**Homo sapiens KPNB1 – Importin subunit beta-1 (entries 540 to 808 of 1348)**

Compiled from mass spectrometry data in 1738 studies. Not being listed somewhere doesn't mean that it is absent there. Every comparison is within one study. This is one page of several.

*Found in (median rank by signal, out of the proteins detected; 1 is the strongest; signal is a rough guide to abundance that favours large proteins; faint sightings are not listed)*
  synovial fibroblasts  rank 290 of 4100 (2 studies, 100 to 490)
  SW480 and SW620 cells  rank 280 of 3700 (1 study)
  skeletal muscle myotubes  rank 270 of 3400 (2 studies, 240 to 290)
  umbilical vein endothelial cells  rank 300 of 4100 (6 studies, 52 to 440)
  monocyte-derived mature dendritic cells  rank 290 of 3900 (1 study)
  BPH1 cells  rank 180 of 1600 (1 study)
  Huh7 cells (Homo sapiens with Severe acute respiratory syndrome coronavirus 2)  rank 350 of 5900 (2 studies, 220 to 490)
  colorectal cancer organoids  rank 310 of 4600 (4 studies, 170 to 450)
  conventional CD4+ T cells  rank 250 of 3000 (1 study)
  OE33 cells  rank 310 of 4600 (2 studies, 230 to 390)
  leukemic stem/progenitor cells  rank 410 of 7800 (1 study)
  granulosa cells  rank 290 of 4000 (4 studies, 170 to 390)
  peripheral blood mononuclear cells  rank 360 of 5900 (5 studies, 84 to 450)
  blood outgrowth endothelial cells  rank 430 of 8300 (1 study)
  midbrain organoids  rank 310 of 4400 (2 studies, 190 to 430)
  transplanted colon organoids  rank 320 of 4700 (1 study)
  mobilized peripheral blood CD34+ cells  rank 430 of 8300 (1 study)
  brain organoids (Homo sapiens with Oropouche virus)  rank 340 of 5200 (1 study)
  intracellular in epithelial cells (Pseudomonas aeruginosa with Homo sapiens)  rank 310 of 4200 (1 study)
  dorsal subventricular zone  rank 130 of 770 (1 study)
  KM12C cells  rank 400 of 6800 (1 study)
  brain  rank 320 of 4500 (4 studies, 200 to 560)
  teratoma  rank 280 of 3400 (1 study)
  iPSC-derived dopaminergic neurons  rank 460 of 8800 (1 study)
  macrophages  rank 290 of 3600 (2 studies, 250 to 340)
  AML cells  rank 370 of 5800 (4 studies, 170 to 580)
  glioblastoma tumor  rank 270 of 3100 (1 study)
  BT-474 cells  rank 380 of 5800 (4 studies, 150 to 430)
  colon submucosa/wall  rank 270 of 3000 (1 study)
  kidney tubules  rank 350 of 5000 (1 study)
  coronary artery endothelial cells  rank 310 of 3900 (4 studies, 130 to 940)
  AMO-1 cells  rank 310 of 3900 (2 studies, 240 to 380)
  HEK293T cells (Homo sapiens with Human immunodeficiency virus 2)  rank 140 of 820 (1 study)
  luminal progenitor cells  rank 380 of 5800 (1 study)
  pancreatic stellate cells  rank 260 of 2600 (2 studies, 46 to 460)
  HMEC-1 cells  rank 290 of 3300 (1 study)
  SUP-T1 cells  rank 260 of 2700 (2 studies, 190 to 330)
  adipocytes  rank 300 of 3700 (2 studies, 300 to 310)
  Huh7 cells (Homo sapiens with Dengue virus)  rank 210 of 1800 (1 study)
  NCM460 cells  rank 180 of 1300 (1 study)
  HD-MB03 cells  rank 330 of 4300 (2 studies, 280 to 380)
  colon goblet cells  rank 420 of 6800 (1 study)
  intervertebral disc (Homo sapiens with Mycobacterium tuberculosis)  rank 190 of 1400 (1 study)
  blastocyst  rank 390 of 5800 (1 study)
  neutrophils  rank 280 of 3100 (4 studies, 220 to 370)
  limbal epithelial stem cells  rank 330 of 4100 (1 study)
  OV231 cells  rank 440 of 7200 (1 study)
  bone marrow reticulocytes  rank 220 of 1700 (1 study)
  SK-N-SH cells (Homo sapiens with Severe acute respiratory syndrome coronavirus 2)  rank 350 of 4600 (1 study)
  BT40 cells  rank 350 of 4600 (1 study)
  differentiated SH-SY5Y cells  rank 190 of 1300 (1 study)
  HPAF-II cells  rank 320 of 3800 (2 studies, 250 to 390)
  platelets  rank 290 of 3100 (7 studies, 210 to 1700)
  RPMI-8226 cells  rank 360 of 4900 (3 studies, 310 to 380)
  jejunal enteroids  rank 430 of 6700 (1 study)
  KM12L4a cells  rank 400 of 5600 (1 study)
  lateral ganglionic eminence  rank 150 of 770 (1 study)
  MDA-MB-435 cells  rank 240 of 2000 (1 study)
  frontal lobe  rank 290 of 3000 (1 study)
  HT-29 cells  rank 450 of 7100 (6 studies, 100 to 880)
  iris  rank 280 of 2800 (1 study)
  cerebellar white matter  rank 160 of 890 (1 study)
  VL-17A cells  rank 420 of 6100 (1 study)
  bone marrow  rank 340 of 3800 (2 studies, 230 to 450)
  WI-38 cells  rank 270 of 2500 (1 study)
  AGS cells  rank 400 of 5300 (3 studies, 220 to 510)
  medial ganglionic eminence  rank 150 of 760 (1 study)
  monocyte-derived dendritic cells  rank 250 of 2100 (1 study)
  HK-2 cells (Homo sapiens with Severe acute respiratory syndrome coronavirus 2)  rank 360 of 4300 (1 study)
  cytotrophoblast progenitor cells  rank 300 of 2900 (1 study)
  Huh7 cells (Homo sapiens with Zika virus)  rank 240 of 1800 (1 study)
  HCC1937 cells  rank 360 of 4100 (1 study)
  CD8+ T cell clones  rank 300 of 2800 (1 study)
  diffuse intrinsic pontine glioma cells  rank 290 of 2600 (1 study)
  iPSC-derived skeletal muscle cells  rank 190 of 1200 (1 study)
  B cells  rank 300 of 2900 (3 studies, 170 to 770)
  endometrial stromal cells  rank 200 of 1300 (1 study)
  EA.hy926 cells  rank 500 of 7900 (2 studies, 350 to 660)
  MSTO-211H spheroids  rank 110 of 360 (1 study)
  foreskin fibroblasts  rank 310 of 3000 (3 studies, 140 to 470)
  HCC38 cells  rank 180 of 960 (1 study)
  adrenal medulla  rank 280 of 2400 (1 study)
  cardiac organoids  rank 420 of 5200 (2 studies, 240 to 590)
  OCI cells  rank 310 of 2900 (1 study)
  entorhinal cortex  rank 400 of 4800 (1 study)
  vertebra bone marrow  rank 430 of 5400 (1 study)
  blood neutrophils  rank 340 of 3500 (10 studies, middle half 330 to 380)
  RD cells (Homo sapiens with Enterovirus A71)  rank 300 of 2600 (1 study)
  sperm  rank 340 of 3300 (8 studies, middle half 270 to 470)
  CA1 region of hippocampus  rank 430 of 5300 (1 study)
  SEM cells  rank 530 of 8100 (1 study)
  iPSC-derived macrophages  rank 390 of 4500 (4 studies, 290 to 460)
  mitral valve  rank 320 of 3000 (1 study)
  high-grade glioma  rank 350 of 3500 (2 studies, 200 to 500)
  blood platelets  rank 300 of 2600 (4 studies, 220 to 520)
  QH cells  rank 360 of 3500 (1 study)
  striatum  rank 170 of 840 (1 study)
  retina  rank 380 of 4100 (2 studies, 280 to 490)
  monocyte-derived macrophages  rank 370 of 3900 (10 studies, middle half 210 to 600)
  HEK293T cells (Homo sapiens with Human immunodeficiency virus 1)  rank 170 of 800 (1 study)
  epidermal keratinocytes  rank 330 of 2900 (3 studies, 300 to 790)
  head and neck squamous cell carcinoma tumor  rank 580 of 9200 (1 study)
  intrahepatic cholangiocarcinoma cell lines  rank 310 of 2700 (1 study)
  double-positive cells  rank 460 of 5800 (1 study)
  kidney organoids  rank 380 of 3800 (2 studies, 320 to 450)
  skin tumor  rank 360 of 3500 (2 studies, 340 to 390)
  1411H cells  rank 280 of 2100 (1 study)
  PANC-1 and stellate cell co-culture  rank 290 of 2200 (1 study)
  ventricular zone  rank 320 of 2600 (1 study)
  microglia  rank 530 of 7200 (1 study)
  prostate cancer organoids  rank 530 of 7100 (1 study)
  SU-DIPGXIII cells  rank 320 of 2600 (1 study)
  skin organoid epidermis  rank 530 of 7100 (1 study)
  SiHa cells (Homo sapiens with Human papillomavirus type 16)  rank 400 of 3900 (1 study)
  exocrine pancreas parenchyma  rank 310 of 2500 (1 study)
  carotid artery  rank 300 of 2200 (1 study)
  perirhinal cortex  rank 440 of 4900 (1 study)
  metastatic tumor  rank 290 of 2100 (1 study)
  HCT-15 cells  rank 490 of 5900 (2 studies, 240 to 740)
  subplate  rank 180 of 830 (1 study)
  meningioma  rank 260 of 1600 (2 studies, 240 to 280)
  IMR-32 cells  rank 370 of 3200 (1 study)
  mammary epithelial and breast cancer cell lines  rank 430 of 4300 (1 study)
  ovarian carcinoma  rank 440 of 4400 (1 study)
  skeletal muscle organoids  rank 200 of 920 (1 study)
  HCA2 fibroblasts  rank 290 of 2000 (1 study)
  adipose tissue mast cells  rank 360 of 3000 (1 study)
  pancreatic ductal adenocarcinoma cells  rank 250 of 1400 (1 study)
  liver metastasis  rank 560 of 7000 (1 study)
  HGEK-16 gingival keratinocytes  rank 370 of 3100 (1 study)
  pancreatic tumor  rank 480 of 5100 (4 studies, 350 to 750)
  Purkinje cells  rank 390 of 3400 (1 study)
  colorectal tumor  rank 430 of 4000 (5 studies, 150 to 580)
  ReN-derived astrocytes  rank 330 of 2300 (1 study)
  HGEK-16 gingival keratinocytes (Homo sapiens with Aggregatibacter aphrophilus with Aggregatibacter actinomycetemcomitans)  rank 390 of 3300 (1 study)
  left atrium  rank 500 of 5300 (1 study)
  CuFi-5 cells  rank 410 of 3700 (1 study)
  colon  rank 450 of 4300 (9 studies, middle half 360 to 520)
  KM12 cells  rank 510 of 5500 (2 studies, 320 to 700)
  nasal mucosa  rank 340 of 2400 (2 studies, 320 to 360)
  pancreatic neuroendocrine neoplasm  rank 580 of 7000 (1 study)
  HGEK-16 gingival keratinocytes (Homo sapiens with Aggregatibacter aphrophilus)  rank 400 of 3300 (1 study)
  HaCaT cells  rank 320 of 2200 (10 studies, middle half 220 to 380)
  MUTZ-3 cells  rank 450 of 4200 (1 study)
  MCF10A cells  rank 410 of 3400 (11 studies, middle half 160 to 450)
  Hs68 cells  rank 240 of 1200 (1 study)
  myospheres  rank 350 of 2500 (1 study)
  nasal epithelium ALI culture (Homo sapiens with Severe acute respiratory syndrome coronavirus 2)  rank 460 of 4300 (1 study)
  skin mast cells  rank 380 of 2900 (1 study)
  AML blasts  rank 530 of 5800 (2 studies, 180 to 880)
  HGEK-16 gingival keratinocytes (Homo sapiens with Aggregatibacter actinomycetemcomitans)  rank 400 of 3300 (1 study)
  H1944 cells  rank 360 of 2700 (1 study)
  induced hepatocytes  rank 540 of 5900 (1 study)
  low-grade serous ovarian carcinoma cell lines  rank 520 of 5500 (1 study)
  pelvis bone marrow  rank 520 of 5500 (1 study)
  amygdala  rank 290 of 1700 (1 study)
  myotubes  rank 360 of 2500 (3 studies, 140 to 700)
  gingival crevicular fluid (Homo sapiens with microbial community)  rank 350 of 2500 (1 study)
  chorionic villi  rank 240 of 1100 (2 studies, 200 to 280)
  olfactory bulb  rank 390 of 3000 (2 studies, 200 to 580)
  HaCaT cells (Homo sapiens with Human alphaherpesvirus 1)  rank 540 of 5800 (1 study)
  lung adenocarcinoma cells  rank 610 of 7100 (2 studies, 230 to 990)
  skull bone marrow  rank 480 of 4300 (1 study)
  temporal cortex  rank 500 of 4800 (2 studies, 470 to 540)
  air-liquid interface bronchial epithelial cultures (Homo sapiens with Rhinovirus C)  rank 320 of 1900 (1 study)
  nasal epithelium ALI culture  rank 480 of 4300 (1 study)
  gastric tumor tissue  rank 280 of 1500 (1 study)
  LGG275 astrocytoma cells  rank 540 of 5300 (1 study)
  endothelial cells  rank 380 of 2700 (2 studies, 160 to 600)
  breast tumor  rank 420 of 3200 (9 studies, middle half 310 to 540)
  red blood cells  rank 160 of 490 (9 studies, middle half 150 to 180)
  synovial membrane  rank 620 of 7000 (1 study)
  MKN45 cells  rank 370 of 2400 (1 study)
  OVSAHO cells  rank 530 of 5000 (1 study)
  bone marrow plasma cells  rank 530 of 4900 (2 studies, 480 to 580)
  right ventricle myocardium  rank 390 of 2600 (1 study)
  neurons  rank 580 of 5800 (1 study)
  spinal cord  rank 220 of 820 (1 study)
  iPSC-derived microglia  rank 530 of 4800 (4 studies, 250 to 560)
  hippocampus  rank 490 of 4100 (4 studies, 400 to 520)
  articular chondrocytes  rank 480 of 4000 (2 studies, 380 to 580)
  breast  rank 370 of 2300 (6 studies, 280 to 550)
  dermis  rank 390 of 2500 (2 studies, 120 to 660)
  ascending colon  rank 370 of 2300 (1 study)
  fibroblasts (Homo sapiens with Human betaherpesvirus 5)  rank 640 of 6900 (1 study)
  pancreas  rank 460 of 3600 (6 studies, 360 to 1000)
  placental villi (Homo sapiens with Zika virus)  rank 440 of 3200 (1 study)
  lung  rank 440 of 3200 (10 studies, middle half 380 to 630)
  carotid atherosclerotic plaque  rank 430 of 3000 (2 studies, 400 to 460)
  pancreatic tumor epithelium  rank 440 of 3200 (1 study)
  ocular surface  rank 310 of 1600 (1 study)
  KURAMOCHI cells  rank 570 of 5100 (1 study)
  interventricular septum  rank 590 of 5400 (1 study)
  iPSC-derived cardioids  rank 540 of 4600 (1 study)
  anterior lens capsule  rank 590 of 5500 (1 study)
  visceral adipose tissue  rank 380 of 2300 (3 studies, 350 to 390)
  pancreatic islets  rank 550 of 4700 (3 studies, 350 to 640)
  proximal tubular epithelial cells  rank 650 of 6400 (1 study)
  epidermis  rank 370 of 2100 (4 studies, 240 to 560)
  cortical neurons  rank 380 of 2200 (1 study)
  gastric tumor tissue immune cells  rank 330 of 1600 (1 study)
  esophagus  rank 440 of 2800 (6 studies, 75 to 570)
  skin  rank 410 of 2400 (14 studies, middle half 330 to 560)
  left ventricle  rank 590 of 5000 (5 studies, 390 to 760)
  placental villi  rank 470 of 3200 (1 study)
  MDA-MB-436 cells  rank 340 of 1600 (1 study)
  amniotic fluid cells  rank 440 of 2700 (1 study)
  mural thrombus  rank 350 of 1700 (1 study)
  thyroid gland  rank 530 of 4000 (3 studies, 410 to 690)
  heart left ventricle  rank 470 of 3100 (5 studies, 330 to 1100)
  OMM2.5 cells  rank 490 of 3400 (1 study)
  cardiac fibroblasts  rank 480 of 3200 (2 studies, 250 to 710)
  cerebral cortex  rank 570 of 4600 (6 studies, 230 to 730)
  Huh7 cells (Homo sapiens with Poliovirus)  rank 360 of 1800 (1 study)
  endometrium  rank 540 of 4000 (1 study)
  differentiated neurons  rank 480 of 3200 (1 study)
  NUGC-4 cells  rank 410 of 2300 (1 study)
  soleus muscle  rank 590 of 4700 (2 studies, 320 to 850)
  kidney tubulointerstitium  rank 720 of 6800 (1 study)
  infrarenal aorta  rank 430 of 2300 (1 study)
  medulla oblongata  rank 480 of 2900 (1 study)
  pancreatic stroma  rank 400 of 2000 (1 study)
  skin-derived mast cells  rank 580 of 4100 (1 study)
  parietal cortex  rank 550 of 3700 (1 study)
  honeycomb cyst airway  rank 540 of 3500 (1 study)
  tumor  rank 730 of 6200 (1 study)
  pancreatic β-like cell spheroids  rank 450 of 2400 (1 study)
  cartilage chondrocytes  rank 510 of 3100 (1 study)
  cerebellum  rank 560 of 3700 (5 studies, 210 to 790)
  vertebra  rank 700 of 5700 (1 study)
  tumor-associated macrophages  rank 630 of 4700 (2 studies, 230 to 1000)
  distal colon  rank 370 of 1600 (1 study)
  tonsil  rank 560 of 3600 (2 studies, 460 to 660)
  esophageal epithelium  rank 470 of 2500 (1 study)
  HSC-6 cells  rank 530 of 3200 (1 study)
  colorectal adenoma  rank 680 of 5200 (2 studies, 630 to 730)
  proximal colon  rank 370 of 1600 (1 study)
  brainstem  rank 600 of 4000 (1 study)
  subcutaneous adipose tissue  rank 530 of 3100 (4 studies, 290 to 860)
  dentate gyrus  rank 660 of 4900 (1 study)
  PEO1 cells  rank 760 of 6300 (1 study)
  leukocytes  rank 280 of 880 (1 study)
  urinary bladder  rank 530 of 3100 (2 studies, 260 to 800)
  pheochromocytoma cells  rank 580 of 3600 (1 study)
  vestibular schwannoma  rank 220 of 530 (1 study)
  upper respiratory tract swabs (Homo sapiens with Severe acute respiratory syndrome coronavirus 2)  rank 340 of 1200 (1 study)
  pelvis  rank 710 of 5400 (1 study)
  alveolar type 2 epithelial cells  rank 490 of 2600 (1 study)
  right atrium  rank 710 of 5200 (2 studies, 540 to 880)
  mammary gland  rank 300 of 950 (1 study)
  bile duct  rank 670 of 4600 (1 study)
  3D bone model  rank 570 of 3300 (1 study)
  oral squamous cell carcinoma tissue  rank 410 of 1700 (1 study)
  uterine fluid  rank 490 of 2400 (1 study)
  jejunal mucosa  rank 800 of 6400 (1 study)
  blood  rank 310 of 950 (3 studies, 76 to 320)
  substantia nigra  rank 570 of 3200 (4 studies, 360 to 1400)
  ileum  rank 600 of 3500 (1 study)
  epidermis of skin equivalent  rank 610 of 3700 (1 study)
  cultured adipocytes  rank 780 of 6000 (1 study)
  cerebellar cortex  rank 350 of 1100 (2 studies, 180 to 510)
  glomeruli  rank 640 of 3800 (2 studies, 410 to 870)
  maternal-fetal contact region  rank 360 of 1200 (1 study)
  jejunal enterocytes  rank 810 of 6200 (1 study)
  patient-derived glioblastoma cells  rank 670 of 4100 (1 study)
  RT-112 cells  rank 530 of 2600 (2 studies, 180 to 880)
  endometrial organoids  rank 340 of 1100 (1 study)
  left ventricle myocardium  rank 550 of 2700 (3 studies, 280 to 650)
  frontal cortex  rank 630 of 3500 (6 studies, 300 to 820)